## FICD (Protein adenylyltransferase FICD), Homo sapiens

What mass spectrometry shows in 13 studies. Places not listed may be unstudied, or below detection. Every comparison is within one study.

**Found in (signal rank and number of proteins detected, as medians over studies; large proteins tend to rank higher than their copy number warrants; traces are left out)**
- liver spheroids: no. 3100 of 5900 (1 study)
- fibroblasts (Homo sapiens with Human betaherpesvirus 5): no. 4400 of 6900 (1 study)
- THP-1 macrophages: no. 4900 of 7100 (1 study)

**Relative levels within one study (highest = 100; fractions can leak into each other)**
- CCRF-SB cells 100, TALL-104 cells 94, TANOUE cells 68, MOLT-4 cells 68, down to BE-13 cells 23

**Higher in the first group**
- alpha variant SARS-CoV-2 (7 days) vs not infected — human Calu-3 lung adenocarcinoma cells — 1.3-fold (n=3)
- hypoxia (1% O2, 1 week) vs normoxia (21% O2) — human HEK293 wild-type cells — 1.8-fold (n=3)
- MARCHF6 knockout vs non-targeting control — human HEK293T cells — 1.3-fold (n=3)
- 10 nM R1881 vs ethanol vehicle — human LNCaP cells grown in charcoal-stripped serum medium — 3.5-fold (n=3)
- compound T (48 h) vs DMSO — human LNCaP cells — 2.2-fold (n=3)
- STARD7 shRNA knockdown vs control shRNA — human MCF7 breast cancer cells — quantified only in STARD7 knockdown (n=3)
- doxycycline-induced CDS2 knockout vs DMSO vehicle — human OMM2.5 uveal melanoma cells expressing Cas9 with a doxycycline-inducible CDS2 sgRNA — 1.3-fold (n=3)
- 10 µM TBBPA vs DMSO (4 days) — in vitro differentiated human SGBS adipocytes — 2.5-fold (n=4)
- 10 µM TCBPA vs DMSO (4 days) — in vitro differentiated human SGBS adipocytes — 2.3-fold (n=4)
- rosiglitazone vs DMSO (8 days) — in vitro differentiated human SGBS adipocytes — 1.7-fold (n=3)
- 10 µM TBBPA vs DMSO (8 days) — in vitro differentiated human SGBS adipocytes — 4.9-fold (n=4); this study has 3 more such comparisons

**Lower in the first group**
- MVA infection with cytosine arabinoside (12 h) vs mock-infected (12 h) — PMA-differentiated human THP-1 macrophages — 1.3-fold (n=2)

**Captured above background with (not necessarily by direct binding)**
- PLD3-FLAG pull-down vs untagged PLD3 control — anti-FLAG pull-downs from human HEK293T cells co-expressing PLD3 and FICD — 18-fold (n=3)
- FICD-FLAG pull-down vs untagged FICD control — anti-FLAG pull-downs from human HEK293T cells co-expressing FICD and PLD3 — 36-fold (n=3)